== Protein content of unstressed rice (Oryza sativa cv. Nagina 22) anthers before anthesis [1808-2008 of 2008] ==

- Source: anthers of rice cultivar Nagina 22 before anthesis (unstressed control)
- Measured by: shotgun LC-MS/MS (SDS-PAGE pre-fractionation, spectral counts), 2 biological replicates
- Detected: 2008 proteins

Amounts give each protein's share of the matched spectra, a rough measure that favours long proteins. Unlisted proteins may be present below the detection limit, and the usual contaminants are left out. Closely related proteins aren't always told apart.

LOC_Os01g47430.2 (protein of unknown function DUF1296 domain containing protein, expressed): 0.012%; LOC_Os05g34320.3 (beta-hexosaminidase precursor, putative, expressed): 0.012%; LOC_Os04g49990.1 (AT hook motif domain containing protein, expressed): 0.012%; LOC_Os01g40650.1 (expressed protein): 0.012%; LOC_Os01g04814.4 (vacuolar protein sorting-associating protein 4B, putative, expressed): 0.012%; LOC_Os02g17640.1 (isochorismatase family protein, putative, expressed): 0.012%; LOC_Os02g38300.1 (SNF7 domain containing protein, putative, expressed): 0.012%; LOC_Os05g51540.1 (expressed protein): 0.012%; LOC_Os02g29320.1 (expressed protein): 0.012%; LOC_Os02g48480.1 (expressed protein): 0.012%; LOC_Os03g46660 (glucan endo-1,3-beta-glucosidase precursor, putative, expressed): 0.012%; LOC_Os03g14700 (C2 domain containing protein, expressed): 0.012%; LOC_Os03g04240 (glutathione S-transferase, putative, expressed): 0.012%; LOC_Os07g07250.1 (eukaryotic translation initiation factor 3 subunit E, putative, expressed): 0.012%; LOC_Os06g11640.1 (serine/threonine-protein phosphatase 2A activator 2, putative, expressed): 0.012%; RAB25 (Dehydrin Rab25): 0.012%; LOC_Os06g09820.1 (cupin superfamily protein, putative, expressed): 0.012%; BADH1 (Betaine aldehyde dehydrogenase 1): 0.012%; LOC_Os02g55990.1 (vesicle-associated membrane protein, putative, expressed): 0.012%; LOC_Os01g10280.3 (phosphoribosylaminoimidazole carboxylase, chloroplast precursor, putative, expressed): 0.012%; LOC_Os05g45910.1 (expressed protein): 0.012%; LOC_Os02g52950.1 (expressed protein): 0.012%; LOC_Os01g70090.1 (enoyl-CoA hydratase/isomerase family protein, putative, expressed): 0.012%; LOC_Os04g58620.1 (potasium efflux antiporter protein, putative, expressed): 0.012%; LOC_Os12g21890 (PTEN, putative, expressed): 0.012%.
LOC_Os03g53230 (bifunctional 3-phosphoadenosine 5-phosphosulfate synthetase, putative, expressed): 0.012%; LOC_Os05g46580.1 (polyprenyl synthetase, putative, expressed): 0.012%; LOC_Os04g46894.1 (beige/BEACH domain containing protein, expressed): 0.012%; LOC_Os01g42294.1 (inactive receptor kinase At2g26730 precursor, putative, expressed): 0.012%; LOC_Os05g41670.1 (ICE-like protease p20 domain containing protein, putative, expressed): 0.012%; LOC_Os07g49330.1 (phospholipase C, putative, expressed): 0.012%; LOC_Os07g12250.1 (ribosomal protein L24, putative, expressed): 0.012%; PDIL5-4 (Protein disulfide isomerase-like 5-4): 0.012%; ACLA-3 (ATP-citrate synthase alpha chain protein 3): 0.012%; NCL1 (Sodium/calcium exchanger NCL1): 0.012%; LOC_Os06g22060.1 (pyrophosphate--fructose 6-phosphate 1-phosphotransferase subunit alpha, putative, expressed): 0.012%; Os07g0195400 (Phosphoacetylglucosamine mutase): 0.012%; LOC_Os03g22730 (nucleolar protein NOP5-1, putative, expressed): 0.012%; LOC_Os01g59930.1 (NADH-cytochrome b5 reductase, putative, expressed): 0.012%; Os03g0610650 (Serpin-ZXA): 0.012%; LOC_Os03g60939 (dolichyl-phosphate beta-glycosyltransferase, putative, expressed): 0.012%; LOC_Os02g02860.1 (glutamyl-tRNA synthetase, putative, expressed): 0.012%; LOC_Os07g46350.1 (OsSCP40 - Putative Serine Carboxypeptidase homologue, expressed): 0.012%; LOC_Os07g22700.2 (tim44-like domain containing protein, expressed): 0.012%; LOC_Os01g45530.1 (single-stranded DNA-binding protein, putative, expressed): 0.012%; LOC_Os01g51700.1 (ras-related protein, putative, expressed): 0.012%; LOC_Os03g18180 (ranBP1 domain containing protein, expressed): 0.012%; Os08g0117200 (Small ribosomal subunit protein uS15z): 0.012%; RIBA1 (Probable bifunctional riboflavin biosynthesis protein RIBA 1, chloroplastic): 0.012%; LOC_Os02g13990.3 (U2 small nuclear ribonucleoprotein A, putative, expressed): 0.012%.
LOC_Os01g25880.1 (dephospho-CoA kinase, putative, expressed): 0.012%; GSTU1 (Probable glutathione S-transferase GSTU1): 0.012%; LOC_Os01g07382.1 (expressed protein): 0.012%; LOC_Os03g17020 (GTPase-activating protein, putative, expressed): 0.012%; LOC_Os12g31830 (nitrilase, putative, expressed): 0.012%; SBE1 (1,4-alpha-glucan-branching enzyme, chloroplastic/amyloplastic): 0.012%; ROMT-15 (Tricin synthase 1): 0.012%; APY1 (Probable apyrase 1): 0.012%; LOC_Os06g02620.1 (chaperone protein dnaJ, putative, expressed): 0.012%; LOC_Os01g59990.1 (ribosomal protein L24, putative, expressed): 0.012%; LOC_Os03g56800 (CBS domain containing membrane protein, putative, expressed): 0.012%; LOC_Os02g27760.1 (40S ribosomal protein S15a, putative, expressed): 0.012%; LOC_Os04g45070.1 (remorin, putative, expressed): 0.012%; AMT1-1 (Ammonium transporter 1 member 1): 0.012%; HSP17.9A (17.9 kDa class I heat shock protein): 0.012%; LOC_Os02g15550.2 (spermidine synthase, putative, expressed): 0.012%; LOC_Os08g16570.1 (expressed protein): 0.012%; Os03g0610800 (Serpin-ZXB): 0.012%; LOC_Os07g26610.2 (phosphoglucomutase, putative, expressed): 0.012%; LOC_Os01g60110.1 (E2F-related protein, putative, expressed): 0.012%; LOC_Os01g36240.1 (peroxidase precursor, putative, expressed): 0.012%; LOC_Os04g57350.1 (EH domain-containing protein 1, putative, expressed): 0.012%; GSTZ5 (Protein IN2-1 homolog B): 0.012%; LOC_Os05g50840.2 (mitochondrial carrier protein, putative, expressed): 0.012%; CPK14 (Calcium-dependent protein kinase 14): 0.012%.
LOC_Os04g58280.1 (stem-specific protein TSJT1, putative, expressed): 0.011%; LOC_Os02g49050.1 (transmembrane 9 superfamily member, putative, expressed): 0.011%; LOC_Os10g28320 (oxidoreductase, aldo/keto reductase family protein, putative, expressed): 0.011%; LOC_Os08g42590.1 (mtN19, putative, expressed): 0.011%; LOC_Os04g57020.3 (expressed protein): 0.011%; LOC_Os02g51620.1 (glycosyl hydrolase family 3 protein, putative, expressed): 0.011%; LOC_Os11g38860 (methyltransferase, putative, expressed): 0.011%; LOC_Os09g02284.1 (DNA-directed RNA polymerase subunit, putative, expressed): 0.011%; LOC_Os06g49520.1 (arogenate dehydrogenase 1, chloroplast precursor, putative, expressed): 0.011%; Os11g0417400 (Probable protein phosphatase 2C 75): 0.011%; LOC_Os07g37240.1 (chlorophyll A-B binding protein, putative, expressed): 0.011%; LOC_Os02g44510.1 (UDP-glucose glycoprotein glucosyltransferase 1 precursor, putative, expressed): 0.011%; ITPK6 (Inositol-tetrakisphosphate 1-kinase 6): 0.011%; RPL10A (Large ribosomal subunit protein uL1): 0.011%; H2B.9 (Histone H2B.9): 0.011%; LOC_Os01g64090.1 (L1P family of ribosomal proteins domain containing protein, expressed): 0.011%; Os03g0405900 (Probable nucleoredoxin 1-2): 0.011%; LOC_Os05g51830.1 (ZOS5-12 - C2H2 zinc finger protein, expressed): 0.011%; LOC_Os07g49360.1 (peroxidase precursor, putative, expressed): 0.011%; LOC_Os01g51770.1 (outer mitochondrial membrane porin, putative, expressed): 0.011%; LOC_Os03g51250 (adenylyl cyclase-associated protein, putative, expressed): 0.011%; MADS3 (MADS-box transcription factor 3): 0.011%; VLN3 (Villin-3): 0.011%; LOC_Os07g39710.1 (NADH dehydrogenase iron-sulfur protein 4, mitochondrial precursor, putative, expressed): 0.011%; LOC_Os02g17330.1 (aminotransferase domain containing protein, putative, expressed): 0.011%.
LOC_Os02g20394.1 (dnaJ domain containing protein, expressed): 0.011%; BGLU34 (Beta-glucosidase 34): 0.011%; LOC_Os02g04260.1 (expressed protein): 0.011%; LOC_Os08g18044.1 (tetraspanin family protein, putative, expressed): 0.011%; PDIL1-5 (Protein disulfide isomerase-like 1-5): 0.011%; LOC_Os06g48200.1 (glycosyl hydrolases family 16, putative, expressed): 0.011%; LOC_Os09g36420.1 (hsp90 protein, expressed): 0.011%; LOC_Os11g07470 (expressed protein): 0.011%; UGE-3 (UDP-glucose 4-epimerase 3): 0.011%; LOC_Os05g28190.1 (ranBP1 domain containing protein, expressed): 0.011%; RPN10 (26S proteasome non-ATPase regulatory subunit 4 homolog): 0.011%; LOC_Os03g62260.1 (FAD binding domain containing protein, expressed): 0.011%; LOC_Os08g04650.1 (pectinesterase inhibitor domain containing protein, expressed): 0.011%; LOC_Os06g14370.2 (caleosin related protein, putative, expressed): 0.011%; LOC_Os08g38280.1 (mucin-associated surface protein, putative, expressed): 0.011%; BGLU6 (Beta-glucosidase 6): 0.011%; LOC_Os01g54010.1 (peptidase, putative, expressed): 0.011%; LOC_Os06g50490.1 (expressed protein): 0.011%; LOC_Os12g06670 (protein kinase family protein, putative, expressed): 0.011%; LOC_Os04g45910.1 (placental protein 11 precursor, putative, expressed): 0.011%; Os07g0147900 (Ferredoxin--NADP reductase, embryo isozyme, chloroplastic): 0.011%; LOC_Os06g24704.1 (acyl-coenzyme A oxidase, putative, expressed): 0.011%; LOC_Os06g51250.1 (EF hand family protein, putative, expressed): 0.011%; LOC_Os03g47930 (expressed protein): 0.011%; LOC_Os10g38060 (phospholipase D, putative, expressed): 0.011%.
MRS2-A (Magnesium transporter MRS2-A, chloroplastic): 0.011%; LOC_Os02g57150.1 (tubulin-specific chaperone A, putative, expressed): 0.011%; LOC_Os05g06310.1 (60S ribosomal protein L18-3, putative, expressed): 0.011%; LOC_Os10g37340 (cystathionine gamma-synthase, putative, expressed): 0.011%; LOC_Os03g21550 (eukaryotic translation initiation factor 2 subunit beta, putative, expressed): 0.011%; LOC_Os01g15120.1 (hydrolase, alpha/beta fold family domain containing protein, expressed): 0.011%; LOC_Os03g32170 (NAD dependent epimerase/dehydratase family protein, putative, expressed): 0.011%; LOC_Os01g52130.1 (sulfate transporter, putative, expressed): 0.011%; LOC_Os01g67880.1 (vacuolar protein sorting-associated protein 53, putative, expressed): 0.011%; LOC_Os08g02060.1 (expressed protein): 0.011%; LOC_Os02g42290.3 (OsClp3 - Putative Clp protease homologue, expressed): 0.011%; LOC_Os02g38840.1 (glucose-6-phosphate 1-dehydrogenase, cytoplasmic isoform, putative, expressed): 0.011%; LOC_Os09g36860.1 (acyl carrier protein, putative, expressed): 0.011%; SUMO1 (Small ubiquitin-related modifier 1): 0.011%; ChrUn.fgenesh.mRNA.79 (expressed protein): 0.011%; LOC_Os03g23900 (expressed protein): 0.011%; LOC_Os04g53670.1 (expressed protein): 0.011%; PIR7B (Esterase PIR7B): 0.011%; LOC_Os01g69090.1 (CBS domain-containing protein, putative, expressed): 0.011%; LOC_Os08g41810.1 (ribosomal protein L22, putative, expressed): 0.011%; LOC_Os05g24601.2 (coatomer subunit delta, putative, expressed): 0.011%; PP2A3 (Serine/threonine-protein phosphatase PP2A-3 catalytic subunit): 0.011%; LOC_Os06g05550.1 (GDSL-like lipase/acylhydrolase, putative, expressed): 0.011%; LOC_Os03g22380 (RNA recognition motif containing protein, expressed): 0.011%; LOC_Os01g56490.1 (ubiquitin carboxyl-terminal hydrolase, putative, expressed): 0.011%.
LOC_Os01g03650.1 (sufB/sufD domain containing protein, putative, expressed): 0.011%; LOC_Os09g33900.2 (FAD dependent oxidoreductase domain containing protein, expressed): 0.011%; Os05g0361200 (Ferrochelatase-2, chloroplastic): 0.011%; LOC_Os10g42439 (heat shock protein DnaJ, putative, expressed): 0.011%; LOC_Os02g08260.1 (HD domain containing protein 2, putative, expressed): 0.011%; LOC_Os02g03610.1 (ADP-ribosylation factor, putative, expressed): 0.011%; LOC_Os08g02340.1 (60S acidic ribosomal protein, putative, expressed): 0.011%; LOC_Os10g25674 (mps one binder kinase activator-like 1A, putative, expressed): 0.011%; BGLU8 (Beta-glucosidase 8): 0.011%; LOC_Os07g11060.2 (expressed protein): 0.011%; Os03g0255100 (Beta-galactosidase 6): 0.011%; Os04g0671100 (Probable adenylate kinase 6, chloroplastic): 0.011%; LOC_Os02g26650.3 (delta14-sterol reductase, putative, expressed): 0.011%; LOC_Os02g35630.1 (AAA family ATPase, putative, expressed): 0.011%; LOC_Os09g25640.2 (5-nucleotidase domain-containing protein, putative, expressed): 0.011%; LOC_Os01g62870.1 (oxidoreductase, aldo/keto reductase family protein, putative, expressed): 0.011%; LOC_Os10g41440 (KH domain containing protein, putative, expressed): 0.011%; LOC_Os03g18860 (pectinesterase, putative, expressed): 0.011%; LOC_Os04g52164.1 (transferase family protein, putative, expressed): 0.011%; CDKD-1 (Cyclin-dependent kinase D-1): 0.011%; LOC_Os01g41610.1 (mitochondrial ATP synthase g subunit family protein, putative, expressed): 0.011%; LOC_Os02g42710.1 (C2 domain containing protein, putative, expressed): 0.011%; LOC_Os03g26860 (ribosomal protein, putative, expressed): 0.011%; LOC_Os06g09180.1 (OsMKK5 - putative MAPKK based on amino acid sequence homology, expressed): 0.011%; LOC_Os04g48490.1 (fasciclin-like arabinogalactan protein, putative, expressed): 0.011%.
LOC_Os09g31260.1 (expressed protein): 0.011%; LOC_Os09g33950.1 (ferredoxin 1-like isoform 1, putative, expressed): 0.011%; LOC_Os08g10608.1 (ribosomal protein S17, putative, expressed): 0.011%; LOC_Os03g53900 (universal stress protein domain containing protein, putative, expressed): 0.011%; CYP714D1 (Cytochrome P450 714D1): 0.011%; LOC_Os11g37640 (ADP-ribosylation factor, putative, expressed): 0.011%; R40G3 (Ricin B-like lectin R40G3): 0.011%; LOC_Os07g28480.1 (glutathione S-transferase, putative, expressed): 0.011%; HGO (Homogentisate 1,2-dioxygenase): 0.011%; LOC_Os08g43190.2 (dehydrogenase, putative, expressed): 0.011%; LOC_Os05g51490.2 (SIT4 phosphatase-associated protein domain containing protein, expressed): 0.011%; LOC_Os10g27174.1 (40S ribosomal protein S28, putative, expressed): 0.011%; LOC_Os02g55649.1 (CXXXC8 - Cysteine-rich protein with paired CXXXC motifs precursor, putative, expressed): 0.011%; LOC_Os01g55270.1 (SGS domain containing protein, expressed): 0.011%; LOC_Os01g61400.1 (sufB/sufD domain containing protein, putative, expressed): 0.011%; LOC_Os05g44130.2 (gamma-glutamyl hydrolase precursor, putative, expressed): 0.011%; LOC_Os10g32820 (60S ribosomal protein L21-2, putative, expressed): 0.011%; LOC_Os07g02440.1 (peroxidase precursor, putative, expressed): 0.011%; LOC_Os03g02920 (peroxidase precursor, putative, expressed): 0.011%; LOC_Os06g09230.2 (serine threonine kinase, putative, expressed): 0.011%; LOC_Os05g09490.1 (peptidase, T1 family, putative, expressed): 0.011%; LOC_Os01g54560.2 (trehalose synthase, putative, expressed): 0.011%; LOC_Os06g01690.1 (septum site-determining protein minD, putative, expressed): 0.011%; LOC_Os03g57300 (expressed protein): 0.011%, detected in 1 of 2; LOC_Os06g40890.1 (polygalacturonase, putative, expressed): 0.011%, detected in 1 of 2.
LOC_Os03g62850 (AMP-binding enzyme, putative, expressed): 0.011%, detected in 1 of 2.